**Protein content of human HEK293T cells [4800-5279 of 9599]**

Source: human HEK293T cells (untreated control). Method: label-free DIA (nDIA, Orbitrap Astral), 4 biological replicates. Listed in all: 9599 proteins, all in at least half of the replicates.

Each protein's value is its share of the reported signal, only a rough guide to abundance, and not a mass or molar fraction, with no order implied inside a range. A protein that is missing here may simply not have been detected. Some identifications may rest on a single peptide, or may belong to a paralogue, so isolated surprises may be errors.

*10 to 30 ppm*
gene	accession	protein name
ABCB1	P08183	ATP-dependent translocase ABCB1
ABCC5	O15440	ATP-binding cassette sub-family C member 5
ABL2	P42684	Tyrosine-protein kinase ABL2
ACAP1	Q15027	Arf-GAP with coiled-coil, ANK repeat and PH domain-containing protein 1
ACAP2	Q15057	Arf-GAP with coiled-coil, ANK repeat and PH domain-containing protein 2
ACBD7	Q8N6N7	Acyl-CoA-binding domain-containing protein 7
ADD2	P35612	Beta-adducin
AGAP1	Q9UPQ3	Arf-GAP with GTPase, ANK repeat and PH domain-containing protein 1
AGPAT5	Q9NUQ2	1-acyl-sn-glycerol-3-phosphate acyltransferase epsilon
AGTPBP1	Q9UPW5	Cytosolic carboxypeptidase 1
AKT3	Q9Y243	RAC-gamma serine/threonine-protein kinase
AKTIP	Q9H8T0	AKT-interacting protein
ALG10	Q5BKT4	Dol-P-Glc:Glc(2)Man(9)GlcNAc(2)-PP-Dol alpha-1,2-glucosyltransferase
ALG13	Q9NP73	UDP-N-acetylglucosamine transferase subunit ALG13
ALKBH2	Q6NS38	DNA oxidative demethylase ALKBH2
AMBRA1	Q9C0C7	Activating molecule in BECN1-regulated autophagy protein 1
AMOT	Q4VCS5	Angiomotin
ANAPC16	Q96DE5	Anaphase-promoting complex subunit 16
ANKRD52	Q8NB46	Serine/threonine-protein phosphatase 6 regulatory ankyrin repeat subunit C
ANO6	Q4KMQ2	Anoctamin-6
APEX2	Q9UBZ4	DNA-(apurinic or apyrimidinic site) endonuclease 2
APH1A	Q96BI3	Gamma-secretase subunit APH-1A
APLP2	Q06481	Amyloid beta precursor like protein 2
APOL2	Q9BQE5	Apolipoprotein L2
APPL2	Q8NEU8	DCC-interacting protein 13-beta
ARHGEF11	O15085	Rho guanine nucleotide exchange factor 11
ARID1B	Q8NFD5	AT-rich interactive domain-containing protein 1B
ARID4B	Q4LE39	AT-rich interactive domain-containing protein 4B
ARL6IP1	Q15041	ADP-ribosylation factor-like protein 6-interacting protein 1
ASB3	Q9Y575	Ankyrin repeat and SOCS box protein 3
ASB6	Q9NWX5	Ankyrin repeat and SOCS box protein 6
ASL	P04424	Argininosuccinate lyase
ATM	Q13315	Serine-protein kinase ATM
ATP2C1	P98194	Calcium-transporting ATPase type 2C member 1
ATP5MC2	Q06055	ATP synthase F(0) complex subunit C2, mitochondrial
ATP6V0D2	Q8N8Y2	V-type proton ATPase subunit d 2
ATR	Q13535	Serine/threonine-protein kinase ATR
B2M	P61769	Beta-2-microglobulin
B4GALT7	Q9UBV7	Beta-1,4-galactosyltransferase 7
BAG4	O95429	BAG family molecular chaperone regulator 4
BBX	Q8WY36	HMG box transcription factor BBX
BCAS3	Q9H6U6	BCAS3 microtubule associated cell migration factor
BCL2L12	Q9HB09	Bcl-2-like protein 12
BCL7B	Q9BQE9	B-cell CLL/lymphoma 7 protein family member B
BEND3	Q5T5X7	BEN domain-containing protein 3
BET1L	Q9NYM9	BET1-like protein
BIRC5	O15392	Baculoviral IAP repeat-containing protein 5
BLM	P54132	RecQ-like DNA helicase BLM
BLOC1S3	Q6QNY0	Biogenesis of lysosome-related organelles complex 1 subunit 3
BPHL	Q86WA6	Serine hydrolase BPHL
BRAP	Q7Z569	BRCA1-associated protein
BRD8	Q9H0E9	Bromodomain-containing protein 8
BRPF1	P55201	Peregrin
BRWD1	Q9NSI6	Bromodomain and WD repeat-containing protein 1
BTRC	Q9Y297	F-box/WD repeat-containing protein 1A
BUB1B	O60566	Mitotic checkpoint serine/threonine-protein kinase BUB1 beta
BUD31	P41223	Protein BUD31 homolog
C15orf40	Q8WUR7	UPF0235 protein C15orf40
C1orf198	Q9H425	Uncharacterized protein C1orf198
CABIN1	Q9Y6J0	Calcineurin-binding protein cabin-1
CAMSAP3	Q9P1Y5	Calmodulin-regulated spectrin-associated protein 3
CAPG	P40121	Macrophage-capping protein
CASP2	P42575	Caspase-2
CASTOR2	A6NHX0	Cytosolic arginine sensor for mTORC1 subunit 2
CBX2	Q14781	Chromobox protein homolog 2
CCDC85C	A6NKD9	Coiled-coil domain-containing protein 85C
CCNT1	O60563	Cyclin-T1
CD109	Q6YHK3	CD109 antigen
CD58	P19256	Lymphocyte function-associated antigen 3
CDC26	Q8NHZ8	Anaphase-promoting complex subunit CDC26
CDC7	O00311	Cell division cycle 7-related protein kinase
CDK11A	Q9UQ88	Cyclin-dependent kinase 11A
CDS1	Q92903	Phosphatidate cytidylyltransferase 1
CDYL	Q9Y232	Chromodomain Y-like protein
CENATAC	Q86UT8	Centrosomal AT-AC splicing factor
CEP41	Q9BYV8	Centrosomal protein of 41 kDa
CEP85	Q6P2H3	Centrosomal protein of 85 kDa
CHD2	O14647	Chromodomain-helicase-DNA-binding protein 2
CHID1	Q9BWS9	Chitinase domain-containing protein 1
CHMP4C	Q96CF2	Charged multivesicular body protein 4c
CHTF8	P0CG13	Chromosome transmission fidelity protein 8 homolog
CLCN7	P51798	H(+)/Cl(-) exchange transporter 7
CLDND1	Q9NY35	Claudin domain-containing protein 1
CLEC16A	Q2KHT3	Protein CLEC16A
CNNM3	Q8NE01	Metal transporter CNNM3
CNOT4	O95628	CCR4-NOT transcription complex subunit 4
CNRIP1	Q96F85	CB1 cannabinoid receptor-interacting protein 1
COBLL1	Q53SF7	Cordon-bleu protein-like 1
COMMD8	Q9NX08	COMM domain-containing protein 8
COPRS	Q9NQ92	Coordinator of PRMT5 and differentiation stimulator
COQ3	Q9NZJ6	Ubiquinone biosynthesis O-methyltransferase, mitochondrial
COQ7	Q99807	NADPH-dependent 3-demethoxyubiquinone 3-hydroxylase, mitochondrial
CORO2A	Q92828	Coronin-2A
COX11	Q9Y6N1	Cytochrome c oxidase assembly protein COX11, mitochondrial
CPPED1	Q9BRF8	Serine/threonine-protein phosphatase CPPED1
CRTC2	Q53ET0	CREB-regulated transcription coactivator 2
CSNK1G3	Q9Y6M4	Casein kinase I isoform gamma-3
CUL7	Q14999	Cullin-7
CYBC1	Q9BQA9	Cytochrome b-245 chaperone 1
DCAF11	Q8TEB1	DDB1- and CUL4-associated factor 11
DCAF8	Q5TAQ9	DDB1- and CUL4-associated factor 8
DDA1	Q9BW61	DET1- and DDB1-associated protein 1
DECR2	Q9NUI1	Peroxisomal 2,4-dienoyl-CoA reductase [(3E)-enoyl-CoA-producing]
DENND4C	Q5VZ89	DENN domain-containing protein 4C
DFFB	O76075	DNA fragmentation factor subunit beta
DHRS1	Q96LJ7	Dehydrogenase/reductase SDR family member 1
DIS3L2	Q8IYB7	DIS3-like exonuclease 2
DMXL1	Q9Y485	DmX-like protein 1
DNAJC1	Q96KC8	DnaJ homolog subfamily C member 1
DNMT3A	Q9Y6K1	DNA (cytosine-5)-methyltransferase 3A
DNTTIP1	Q9H147	Deoxynucleotidyltransferase terminal-interacting protein 1
DPAGT1	Q9H3H5	UDP-N-acetylglucosamine--dolichyl-phosphate N-acetylglucosaminephosphotransferase
DPY19L1	Q2PZI1	Protein C-mannosyl-transferase DPY19L1
DUS2	Q9NX74	tRNA-dihydrouridine(20) synthase [NAD(P)+]-like
E2F4	Q16254	Transcription factor E2F4
ECE1	P42892	Endothelin-converting enzyme 1
EFNB1	P98172	Ephrin-B1
EHMT2	Q96KQ7	Histone-lysine N-methyltransferase EHMT2
EIF2AK4	Q9P2K8	eIF-2-alpha kinase GCN2
EIF2D	P41214	Eukaryotic translation initiation factor 2D
ELMO2	Q96JJ3	Engulfment and cell motility protein 2
ELP4	Q96EB1	Elongator complex protein 4
ELP6	Q0PNE2	Elongator complex protein 6
EMB	Q6PCB8	Embigin
EML1	O00423	Echinoderm microtubule-associated protein-like 1
EMSY	Q7Z589	BRCA2-interacting transcriptional repressor EMSY
ENO2	P09104	Gamma-enolase
EPDR1	Q9UM22	Mammalian ependymin-related protein 1
ERAP1	Q9NZ08	Endoplasmic reticulum aminopeptidase 1
ETNK1	Q9HBU6	Ethanolamine kinase 1
EZH2	Q15910	Histone-lysine N-methyltransferase EZH2
F8A1	P23610	40-kDa huntingtin-associated protein
FAIM	Q9NVQ4	Fas apoptotic inhibitory molecule 1
FAM177A1	Q8N128	Protein FAM177A1
FAM20B	O75063	Glycosaminoglycan xylosylkinase
FAM76B	Q5HYJ3	Protein FAM76B
FARP1	Q9Y4F1	FERM, ARHGEF and pleckstrin domain-containing protein 1
FBXO30	Q8TB52	F-box only protein 30
FDFT1	P37268	Squalene synthase
FKBP14	Q9NWM8	Peptidyl-prolyl cis-trans isomerase FKBP14
FLYWCH1	Q4VC44	FLYWCH-type zinc finger-containing protein 1
FOXP1	Q9H334	Forkhead box protein P1
FPGS	Q05932	Folylpolyglutamate synthase, mitochondrial
GBP2	P32456	Guanylate-binding protein 2
GCHFR	P30047	GTP cyclohydrolase 1 feedback regulatory protein
GDAP2	Q9NXN4	Ganglioside-induced differentiation-associated protein 2
GDPD1	Q8N9F7	Lysophospholipase D GDPD1
GEMIN8	Q9NWZ8	Gem-associated protein 8
GFER	P55789	FAD-linked sulfhydryl oxidase ALR
GHDC	Q8N2G8	GH3 domain-containing protein
GNAO1	P09471	Guanine nucleotide-binding protein G(o) subunit alpha
GNG2	P59768	Guanine nucleotide-binding protein G(I)/G(S)/G(O) subunit gamma-2
GNPAT	O15228	Dihydroxyacetone phosphate acyltransferase
GOLGA7	Q7Z5G4	Golgin subfamily A member 7
GORASP1	Q9BQQ3	Golgi reassembly-stacking protein 1
GPAT4	Q86UL3	Glycerol-3-phosphate acyltransferase 4
GPRIN1	Q7Z2K8	G protein-regulated inducer of neurite outgrowth 1
GPSM1	Q86YR5	G-protein-signaling modulator 1
GSTM1	P09488	Glutathione S-transferase Mu 1
GTF2H3	Q13889	General transcription factor IIH subunit 3
GTPBP6	O43824	Putative GTP-binding protein 6
GTSE1	Q9NYZ3	G2 and S phase-expressed protein 1
HDAC8	Q9BY41	Histone deacetylase 8
HEATR5B	Q9P2D3	HEAT repeat-containing protein 5B
HELZ2	Q9BYK8	3'-5' exoribonuclease HELZ2
HIKESHI	Q53FT3	Protein Hikeshi
HIRA	P54198	Protein HIRA
HIRIP3	Q9BW71	HIRA-interacting protein 3
HLCS	P50747	Biotin--protein ligase
HMCES	Q96FZ2	Abasic site processing protein HMCES
HMOX1	P09601	Heme oxygenase 1
HOXB9	P17482	Homeobox protein Hox-B9
HS2ST1	Q7LGA3	Heparan sulfate 2-O-sulfotransferase 1
HSD17B8	Q92506	(3R)-3-hydroxyacyl-CoA dehydrogenase
HSPA12B	Q96MM6	Heat shock 70 kDa protein 12B
HTRA1	Q92743	Serine protease HTRA1
IFIT3	O14879	Interferon-induced protein with tetratricopeptide repeats 3
IFITM3	Q01628	Interferon-induced transmembrane protein 3
IKBKB	O14920	Inhibitor of nuclear factor kappa-B kinase subunit beta
INO80	Q9ULG1	Chromatin-remodeling ATPase INO80
INO80C	Q6PI98	INO80 complex subunit C
INSR	P06213	Insulin receptor
INTS10	Q9NVR2	Integrator complex subunit 10
INTS2	Q9H0H0	Integrator complex subunit 2
INTS9	Q9NV88	Integrator complex subunit 9
IQGAP3	Q86VI3	Ras GTPase-activating-like protein IQGAP3
ITCH	Q96J02	E3 ubiquitin-protein ligase Itchy homolog
ITPRID2	P28290	Protein ITPRID2
JAML	Q86YT9	Junctional adhesion molecule-like
JPH1	Q9HDC5	Junctophilin-1
KCTD5	Q9NXV2	BTB/POZ domain-containing protein KCTD5
KDM3A	Q9Y4C1	Lysine-specific demethylase 3A
KDM4B	O94953	Lysine-specific demethylase 4B
KDM5C	P41229	Lysine-specific demethylase 5C
KDM5D	Q9BY66	Lysine-specific demethylase 5D
KIAA2013	Q8IYS2	Uncharacterized protein KIAA2013
KIF13A	Q9H1H9	Kinesin-like protein KIF13A
KIF15	Q9NS87	Kinesin-like protein KIF15
KIF20B	Q96Q89	Kinesin-like protein KIF20B
KIF3B	O15066	Kinesin-like protein KIF3B
KIFAP3	Q92845	Kinesin-associated protein 3
KIRREL1	Q96J84	Kin of IRRE-like protein 1
KMT2B	Q9UMN6	Histone-lysine N-methyltransferase 2B
KNSTRN	Q9Y448	Small kinetochore-associated protein
KTI12	Q96EK9	Protein KTI12 homolog
LENG1	Q96BZ8	Leukocyte receptor cluster member 1
LENG8	Q96PV6	Leukocyte receptor cluster member 8
LGMN	Q99538	Legumain
LIN9	Q5TKA1	Protein lin-9 homolog
LMBR1	Q8WVP7	Limb region 1 protein homolog
LRCH1	Q9Y2L9	Leucine-rich repeat and calponin homology domain-containing protein 1
LRCH2	Q5VUJ6	Leucine-rich repeat and calponin homology domain-containing protein 2
LRCH3	Q96II8	DISP complex protein LRCH3
LRRC14	Q15048	Leucine-rich repeat-containing protein 14
LRRC20	Q8TCA0	Leucine-rich repeat-containing protein 20
LYSMD1	Q96S90	LysM and putative peptidoglycan-binding domain-containing protein 1
LYSMD2	Q8IV50	LysM and putative peptidoglycan-binding domain-containing protein 2
MAFG	O15525	Transcription factor MafG
MAP3K2	Q9Y2U5	Mitogen-activated protein kinase kinase kinase 2
MAP3K7	O43318	Mitogen-activated protein kinase kinase kinase 7
MAP7	Q14244	Ensconsin
MAP7D3	Q8IWC1	MAP7 domain-containing protein 3
MAPK9	P45984	Mitogen-activated protein kinase 9
MAPT	P10636	Microtubule-associated protein tau
MARVELD1	Q9BSK0	MARVEL domain-containing protein 1
MBLAC2	Q68D91	Acyl-coenzyme A thioesterase MBLAC2
MED10	Q9BTT4	Mediator of RNA polymerase II transcription subunit 10
MED13L	Q71F56	Mediator of RNA polymerase II transcription subunit 13-like
MED19	A0JLT2	Mediator of RNA polymerase II transcription subunit 19
MED4	Q9NPJ6	Mediator of RNA polymerase II transcription subunit 4
MED9	Q9NWA0	Mediator of RNA polymerase II transcription subunit 9
METTL17	Q9H7H0	Ribosome assembly protein METTL17, mitochondrial
METTL2B	Q6P1Q9	tRNA N(3)-cytidine methyltransferase METTL2B
MFGE8	Q08431	Lactadherin
MIA2	Q96PC5	Melanoma inhibitory activity protein 2
MICU1	Q9BPX6	Calcium uptake protein 1, mitochondrial
MKRN2	Q9H000	E3 ubiquitin-protein ligase makorin-2
MLST8	Q9BVC4	Target of rapamycin complex subunit LST8
MPC1	Q9Y5U8	Mitochondrial pyruvate carrier 1
MPC2	O95563	Mitochondrial pyruvate carrier 2
MPP1	Q00013	55 kDa erythrocyte membrane protein
MPP7	Q5T2T1	MAGUK p55 subfamily member 7
MPRIP	Q6WCQ1	Myosin phosphatase Rho-interacting protein
MRPL30	Q8TCC3	Large ribosomal subunit protein uL30m
MRTFA	Q969V6	Myocardin-related transcription factor A
MT-CO1	P00395	Cytochrome c oxidase subunit 1
MTARC2	Q969Z3	Mitochondrial amidoxime reducing component 2
MTERF3	Q96E29	Transcription termination factor 3, mitochondrial
MTERF4	Q7Z6M4	Transcription termination factor 4, mitochondrial
MTFR2	Q6P444	Mitochondrial fission regulator 2
MTMR14	Q8NCE2	Phosphatidylinositol-3,5-bisphosphate 3-phosphatase MTMR14
MTO1	Q9Y2Z2	5-taurinomethyluridine-[tRNA] synthase subunit MTO1, mitochondrial
MVB12A	Q96EY5	Multivesicular body subunit 12A
MYO9B	Q13459	Unconventional myosin-IXb
NAA16	Q6N069	N-alpha-acetyltransferase 16, NatA auxiliary subunit
NAB2	Q15742	NGFI-A-binding protein 2
NAF1	Q96HR8	H/ACA ribonucleoprotein complex non-core subunit NAF1
NAV1	Q8NEY1	Neuron navigator 1
NDUFAF1	Q9Y375	Complex I intermediate-associated protein 30, mitochondrial
NEDD1	Q8NHV4	Protein NEDD1
NEU1	Q99519	Sialidase-1
NFRKB	Q6P4R8	Nuclear factor related to kappa-B-binding protein
NIPBL	Q6KC79	Nipped-B-like protein
NKAP	Q8N5F7	NF-kappa-B-activating protein
NKTR	P30414	NK-tumor recognition protein
NOL8	Q76FK4	Nucleolar protein 8
NOTCH2	Q04721	Neurogenic locus notch homolog protein 2
NR3C1	P04150	Glucocorticoid receptor
NR3C2	P08235	Mineralocorticoid receptor
NRBF2	Q96F24	Nuclear receptor-binding factor 2
NSMCE4A	Q9NXX6	Non-structural maintenance of chromosomes element 4 homolog A
NUSAP1	Q9BXS6	Nucleolar and spindle-associated protein 1
OSBP2	Q969R2	Oxysterol-binding protein 2
OSBPL3	Q9H4L5	Oxysterol-binding protein-related protein 3
PALS1	Q8N3R9	Protein PALS1
PANK1	Q8TE04	Pantothenate kinase 1
PAPOLG	Q9BWT3	Poly(A) polymerase gamma
PBX2	P40425	Pre-B-cell leukemia transcription factor 2
PCGF5	Q86SE9	Polycomb group RING finger protein 5
PDPK2P	Q6A1A2	Putative 3-phosphoinositide-dependent protein kinase 2
PDZD11	Q5EBL8	PDZ domain-containing protein 11
PEX3	P56589	Peroxisomal biogenesis factor 3
PFKFB3	Q16875	6-phosphofructo-2-kinase/fructose-2,6-bisphosphatase 3
PGK2	P07205	Phosphoglycerate kinase 2
PHF10	Q8WUB8	PHD finger protein 10
PHKA1	P46020	Phosphorylase b kinase regulatory subunit alpha, skeletal muscle isoform
PHYHD1	Q5SRE7	Phytanoyl-CoA dioxygenase domain-containing protein 1
PIGG	Q5H8A4	GPI ethanolamine phosphate transferase 2, catalytic subunit
PIK3R1	P27986	Phosphatidylinositol 3-kinase regulatory subunit alpha
PIK3R2	O00459	Phosphatidylinositol 3-kinase regulatory subunit beta
PIKFYVE	Q9Y2I7	1-phosphatidylinositol 3-phosphate 5-kinase
PIP4K2A	P48426	Phosphatidylinositol 5-phosphate 4-kinase type-2 alpha
PIP4K2B	P78356	Phosphatidylinositol 5-phosphate 4-kinase type-2 beta
PIP4P1	Q86T03	Type 1 phosphatidylinositol 4,5-bisphosphate 4-phosphatase
PISD	Q9UG56	Phosphatidylserine decarboxylase proenzyme, mitochondrial
PLEKHA5	Q9HAU0	Pleckstrin homology domain-containing family A member 5
PLSCR3	Q9NRY6	Phospholipid scramblase 3
POLE2	P56282	DNA polymerase epsilon subunit 2
POLR2M	P0CAP2	DNA-directed RNA polymerase II subunit GRINL1A
PPP1R13B	Q96KQ4	Apoptosis-stimulating of p53 protein 1
PPP2R5A	Q15172	Serine/threonine-protein phosphatase 2A 56 kDa regulatory subunit alpha isoform
PROSER2	Q86WR7	Proline and serine-rich protein 2
QSOX2	Q6ZRP7	Sulfhydryl oxidase 2
RAB24	Q969Q5	Ras-related protein Rab-24
RAB27B	O00194	Ras-related protein Rab-27B
RAB33B	Q9H082	Ras-related protein Rab-33B
RAB39B	Q96DA2	Ras-related protein Rab-39B
RAD51AP1	Q96B01	RAD51-associated protein 1
RAD51C	O43502	DNA repair protein RAD51 homolog 3
RBIS	Q8N0T1	Ribosomal biogenesis factor
RECQL5	O94762	ATP-dependent DNA helicase Q5
REEP6	Q96HR9	Receptor expression-enhancing protein 6
RERE	Q9P2R6	Arginine-glutamic acid dipeptide repeats protein
RFX5	P48382	DNA-binding protein RFX5
RFXAP	O00287	Regulatory factor X-associated protein
RIC8B	Q9NVN3	Chaperone Ric-8B
RICTOR	Q6R327	Rapamycin-insensitive companion of mTOR
RIGI	O95786	Antiviral innate immune response receptor RIG-I
RING1	Q06587	E3 ubiquitin-protein ligase RING1
RIOK2	Q9BVS4	Serine/threonine-protein kinase RIO2
RIPOR1	Q6ZS17	Rho family-interacting cell polarization regulator 1
RITA1	Q96K30	RBPJ-interacting and tubulin-associated protein 1
RMC1	Q96DM3	Regulator of MON1-CCZ1 complex
RMND5A	Q9H871	E3 ubiquitin-protein transferase RMND5A
RNF126	Q9BV68	E3 ubiquitin-protein ligase RNF126
RNF5	Q99942	E3 ubiquitin-protein ligase RNF5
RNGTT	O60942	mRNA-capping enzyme
RPAP1	Q9BWH6	RNA polymerase II-associated protein 1
RPS6KA4	O75676	Ribosomal protein S6 kinase alpha-4
RPS6KB2	Q9UBS0	Ribosomal protein S6 kinase beta-2
RPUSD2	Q8IZ73	Pseudouridylate synthase RPUSD2
RSAD1	Q9HA92	Radical S-adenosyl methionine domain-containing protein 1, mitochondrial
RUFY2	Q8WXA3	RUN and FYVE domain-containing protein 2
RUFY3	Q7L099	Protein RUFY3
RUSF1	Q96GQ5	RUS family member 1
SAP30	O75446	Histone deacetylase complex subunit SAP30
SARM1	Q6SZW1	NAD(+) hydrolase SARM1
SC5D	O75845	Lathosterol oxidase
SCD5	Q86SK9	Stearoyl-CoA desaturase 5
SCRN2	Q96FV2	Secernin-2
SELENOH	Q8IZQ5	Selenoprotein H
SELENON	Q9NZV5	Selenoprotein N
SENP1	Q9P0U3	Sentrin-specific protease 1
SEPTIN3	Q9UH03	Neuronal-specific septin-3
SFXN3	Q9BWM7	Sideroflexin-3
SFXN4	Q6P4A7	Sideroflexin-4
SH3BGRL2	Q9UJC5	SH3 domain-binding glutamic acid-rich-like protein 2
SIK3	Q9Y2K2	Serine/threonine-protein kinase SIK3
SIL1	Q9H173	Nucleotide exchange factor SIL1
SIPA1	Q96FS4	Signal-induced proliferation-associated protein 1
SIRT5	Q9NXA8	NAD-dependent protein deacylase sirtuin-5, mitochondrial
SLC25A15	Q9Y619	Mitochondrial ornithine transporter 1
SLC25A32	Q9H2D1	Solute carrier family 25 member 32
SLC35A2	P78381	UDP-galactose translocator
SLC39A6	Q13433	Zinc transporter ZIP6
SLC49A4	Q96SL1	Solute carrier family 49 member 4
SLC52A2	Q9HAB3	Solute carrier family 52, riboflavin transporter, member 2
SLC6A15	Q9H2J7	Sodium-dependent neutral amino acid transporter B(0)AT2
SLMAP	Q14BN4	Sarcolemmal membrane-associated protein
SMAD3	P84022	Mothers against decapentaplegic homolog 3
SMARCAL1	Q9NZC9	SWI/SNF-related matrix-associated actin-dependent regulator of chromatin subfamily A-like protein 1
SMG5	Q9UPR3	Nonsense-mediated mRNA decay factor SMG5
SNX18	Q96RF0	Sorting nexin-18
SPAG1	Q07617	Sperm-associated antigen 1
SPATS2	Q86XZ4	Spermatogenesis-associated serine-rich protein 2
SPATS2L	Q9NUQ6	SPATS2-like protein
SPG21	Q9NZD8	Maspardin
SPINDOC	Q9BUA3	Spindlin interactor and repressor of chromatin-binding protein
SRFBP1	Q8NEF9	Serum response factor-binding protein 1
SS18	Q15532	Protein SSXT
STARD13	Q9Y3M8	StAR-related lipid transfer protein 13
STAT2	P52630	Signal transducer and activator of transcription 2
SUPT7L	O94864	STAGA complex 65 subunit gamma
SURF1	Q15526	Surfeit locus protein 1
SURF2	Q15527	Surfeit locus protein 2
SUSD5	O60279	Sushi domain-containing protein 5
SYF2	O95926	Pre-mRNA-splicing factor SYF2
TAF6	P49848	Transcription initiation factor TFIID subunit 6
TAF7	Q15545	Transcription initiation factor TFIID subunit 7
TAF8	Q7Z7C8	Transcription initiation factor TFIID subunit 8
TAMM41	Q96BW9	Phosphatidate cytidylyltransferase, mitochondrial
TANGO6	Q9C0B7	Transport and Golgi organization protein 6 homolog
TAOK2	Q9UL54	Serine/threonine-protein kinase TAO2
TAP1	Q03518	Antigen peptide transporter 1
TAP2	Q03519	Antigen peptide transporter 2
TBC1D22A	Q8WUA7	TBC1 domain family member 22A
TBC1D23	Q9NUY8	TBC1 domain family member 23
TBC1D9	Q6ZT07	TBC1 domain family member 9
TCF20	Q9UGU0	Transcription factor 20
TCP11L1	Q9NUJ3	T-complex protein 11-like protein 1
TDRD7	Q8NHU6	Tudor domain-containing protein 7
TENT4B	Q8NDF8	Terminal nucleotidyltransferase 4B
TEX2	Q8IWB9	Testis-expressed protein 2
TGFBRAP1	Q8WUH2	Transforming growth factor-beta receptor-associated protein 1
THEM4	Q5T1C6	Acyl-coenzyme A thioesterase THEM4
TIMM29	Q9BSF4	Mitochondrial import inner membrane translocase subunit Tim29
TJAP1	Q5JTD0	Tight junction-associated protein 1
TLE5	Q08117	TLE family member 5
TLK2	Q86UE8	Serine/threonine-protein kinase tousled-like 2
TMEM106B	Q9NUM4	Transmembrane protein 106B
TMEM126B	Q8IUX1	Complex I assembly factor TMEM126B, mitochondrial
TMEM131	Q92545	Transmembrane protein 131
TMEM177	Q53S58	Transmembrane protein 177
TMEM179B	Q7Z7N9	Transmembrane protein 179B
TMEM254	Q8TBM7	Transmembrane protein 254
TMEM259	Q4ZIN3	Membralin
TMEM87B	Q96K49	Transmembrane protein 87B
TMF1	P82094	TATA element modulatory factor
TMT1A	Q9H8H3	Thiol S-methyltransferase TMT1A
TNFRSF10B	O14763	Tumor necrosis factor receptor superfamily member 10B
TNIP1	Q15025	TNFAIP3-interacting protein 1
TNRC18	O15417	Trinucleotide repeat-containing gene 18 protein
TOR3A	Q9H497	Torsin-3A
TP53I11	O14683	Tumor protein p53-inducible protein 11
TPD52L1	Q16890	Tumor protein D53
TRAPPC11	Q7Z392	Trafficking protein particle complex subunit 11
TRAPPC13	A5PLN9	Trafficking protein particle complex subunit 13
TRAPPC2/TRAPPC2B	P0DI81	Trafficking protein particle complex subunit 2
TRAPPC6B	Q86SZ2	Trafficking protein particle complex subunit 6B
TRIM11	Q96F44	E3 ubiquitin-protein ligase TRIM11
TRIM3	O75382	Tripartite motif-containing protein 3
TRIM32	Q13049	E3 ubiquitin-protein ligase TRIM32
TRMT10A	Q8TBZ6	tRNA methyltransferase 10 homolog A
TRMT13	Q9NUP7	tRNA:m(4)X modification enzyme TRM13 homolog
TSC22D4	Q9Y3Q8	TSC22 domain family protein 4
TSEN54	Q7Z6J9	tRNA-splicing endonuclease subunit Sen54
TTC21A	Q8NDW8	Tetratricopeptide repeat protein 21A
TTC28	Q96AY4	Tetratricopeptide repeat protein 28
TTC33	Q6PID6	Tetratricopeptide repeat protein 33
TUT7	Q5VYS8	Terminal uridylyltransferase 7
TWSG1	Q9GZX9	Twisted gastrulation protein homolog 1
TXN2	Q99757	Thioredoxin, mitochondrial
TXNIP	Q9H3M7	Thioredoxin-interacting protein
TYMP	P19971	Thymidine phosphorylase
UACA	Q9BZF9	Uveal autoantigen with coiled-coil domains and ankyrin repeats
UBE2B	P63146	Ubiquitin-conjugating enzyme E2 B
UBE2E1	P51965	Ubiquitin-conjugating enzyme E2 E1
UBIAD1	Q9Y5Z9	UbiA prenyltransferase domain-containing protein 1
UBP1	Q9NZI7	Upstream-binding protein 1
UBTD1	Q9HAC8	Ubiquitin domain-containing protein 1
UBXN4	Q92575	UBX domain-containing protein 4
UGT8	Q16880	2-hydroxyacylsphingosine 1-beta-galactosyltransferase
ULK3	Q6PHR2	Serine/threonine-protein kinase ULK3
UQCRH	P07919	Cytochrome b-c1 complex subunit 6, mitochondrial
USB1	Q9BQ65	U6 snRNA phosphodiesterase 1
USP1	O94782	Ubiquitin carboxyl-terminal hydrolase 1
USP13	Q92995	Ubiquitin carboxyl-terminal hydrolase 13
UTP14C	Q5TAP6	U3 small nucleolar RNA-associated protein 14 homolog C
VCAN	P13611	Versican core protein
VEZF1	Q14119	Vascular endothelial zinc finger 1
VIT	Q6UXI7	Vitrin
VPS13D	Q5THJ4	Intermembrane lipid transfer protein VPS13D
WASF1	Q92558	Actin-binding protein WASF1
WASF3	Q9UPY6	Actin-binding protein WASF3
WDR13	Q9H1Z4	WD repeat-containing protein 13
WDR35	Q9P2L0	WD repeat-containing protein 35
WDR45B	Q5MNZ6	WD repeat domain phosphoinositide-interacting protein 3
WDR55	Q9H6Y2	WD repeat-containing protein 55
WDR91	A4D1P6	WD repeat-containing protein 91
XRCC3	O43542	DNA repair protein XRCC3
YAF2	Q8IY57	YY1-associated factor 2
YTHDF1	Q9BYJ9	YTH domain-containing family protein 1
ZBED1	O96006	E3 SUMO-protein ligase ZBED1
ZBTB11	O95625	Zinc finger and BTB domain-containing protein 11
ZC3H8	Q8N5P1	Zinc finger CCCH domain-containing protein 8
ZDHHC13	Q8IUH4	Palmitoyltransferase ZDHHC13
ZDHHC20	Q5W0Z9	Palmitoyltransferase ZDHHC20
ZFAND6	Q6FIF0	AN1-type zinc finger protein 6
ZGPAT	Q8N5A5	Zinc finger CCCH-type with G patch domain-containing protein
ZNF217	O75362	Zinc finger protein 217
ZNF281	Q9Y2X9	Zinc finger protein 281
ZNF574	Q6ZN55	Zinc finger protein 574
ZNF592	Q92610	Zinc finger protein 592
ZNF668	Q96K58	Zinc finger protein 668
ZNF703	Q9H7S9	Zinc finger protein 703
ZNF787	Q6DD87	Zinc finger protein 787
ZNF800	Q2TB10	Zinc finger protein 800
ZNF813	Q6ZN06	Zinc finger protein 813
ZNRF2	Q8NHG8	E3 ubiquitin-protein ligase ZNRF2
ZYG11B	Q9C0D3	Protein zyg-11 homolog B